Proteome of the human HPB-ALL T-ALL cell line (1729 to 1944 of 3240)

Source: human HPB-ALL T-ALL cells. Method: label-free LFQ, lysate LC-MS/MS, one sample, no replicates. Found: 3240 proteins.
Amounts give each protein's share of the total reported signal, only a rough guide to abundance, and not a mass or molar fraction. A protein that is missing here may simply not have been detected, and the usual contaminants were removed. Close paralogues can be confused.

Gene	Amount (ppm)
AP3M1/AP3M2	42
RIC8A	41
PRPF38A	41
SCAF4	41
TMED4	41
UROD	41
TRMT6	41
AGO2	41
NIT2	41
RPRD2	41
RPAP3	41
GAPVD1	41
IPO9	41
RCOR1	41
TM9SF4	41
CNP	41
THOC6	41
UBL5	41
C9orf78	41
WDR36	41
DHX16	40
PITRM1	40
USP15	40
PURA	40
AKAP8	40
RAB3GAP2	40
FAM136A	40
SACM1L	40
SEC24B	40
AFG3L2/ANK2	40
VPS16	40
RLIG1	40
TKFC	40
RGPD1/RGPD2	40
RASAL3/DAB2IP/RASAL2	40
ATG3	40
UBR5	40
GLRX	40
TRAPPC3	40
TRIP13	40
NDUFS3	39
MESD	39
CCDC86	39
MYDGF	39
PWP1	39
PSMD5	39
CAPNS1/CAPNS2	39
POLD2	39
CHAMP1	39
ATP6V1G1	39
SLC4A1AP	39
DERA	39
POLR2E	39
WDR33	39
IKZF3	39
RTF2	39
RNMT	39
CHD1	39
NOL6	38
PRPF38B	38
GSK3B	38
NUP43	38
QPRT	38
QKI	38
EXOSC3	38
DHX8	38
ZPR1	38
SUN2	38
HDHD2	38
AP3B1/AP3B2	38
GID8	38
CTCF/CTCFL	38
CRYZ	38
ARF5	38
NDUFB10	38
RAB3GAP1	38
LAS1L	38
PKP1	38
COQ6	38
ZC3H18	38
GTF3C1	38
TRA2A	38
GMPR2	38
PUM1	38
EXOSC7	38
NPLOC4	37
LIG3	37
NFKB1	37
NUP62	37
ATP6V1E1/ATP6V1E2	37
RELA	37
YKT6	37
PKN1	37
CD3G	37
ILK	37
SH3GLB1	37
GFUS	37
HACD3	37
GIT1	37
MMS19	37
RRP1	37
PPIG	37
TM9SF3	37
SUZ12	37
ARL6IP4	37
VPS26B	37
CDCA8	37
TLX3	37
RRS1	37
NEDD1	36
ECHS1	36
GEMIN4	36
NOL9	36
WASF2	36
ANXA4	36
SQSTM1	36
TOMM34	36
HSD17B12	36
RALB	36
AP3D1	36
LEO1	36
TM9SF2	36
IKZF1	36
PYM1	36
TP53RK	36
STK4	36
RGS10	36
YY1/ZFP42	35
UBE2L6	35
NUDCD2	35
ZMYM3	35
MIS18A	35
TRAT1	35
CMAS	35
WDR75	35
POLE3	35
IVNS1ABP	35
ARHGAP4	35
INCENP	35
MRPL1	35
SDF2L1	35
TIMM13	35
SLK	35
NMD3	35
TLE3/TLE2	35
DHX30	35
AQR	35
ZC3H14	35
NUP188	35
THOC3	35
SEC61B	35
HDAC7	35
IRGQ	35
TP53BP1	35
PRPSAP1	34
SSBP3	34
ARMT1	34
CMTR1	34
ENOPH1	34
ZNF428	34
ACOT13	34
CTDSPL2	34
SLC38A2	34
THOC5	34
CHURC1	34
NIPSNAP2	34
WIPF1	34
FKBP8	34
RAB10	34
WDR74	34
IWS1	34
ZNF638	34
EIF2B5	34
EXOSC6	34
ZW10	34
USP47	34
IGBP1	34
CWC15	34
ACACA/ACACB	34
CUL1	34
NTMT1	34
NIF3L1	34
GMFB	33
UFL1	33
AAMP	33
POLR2G	33
CGGBP1	33
CRNKL1	33
CUL4A	33
PSMF1	33
CNOT3	33
FAM50A/FAM50B	33
GLRX5	33
PPM1A	33
MYO1B/MYO1A	33
LARP7	33
DHX36	33
NLE1	33
NIP7	33
CWF19L1	33
CHLSN	33
MTX1	32
TBC1D15	32
ADI1	32
YTHDC1	32
DNAAF5	32
UBXN7	32
EXOSC2	32
RPL7L1	32
ENSA	32
GPX4	32
SREK1	32
RBM27	32
VPS36	32
PRIM2	32
GTSF1	32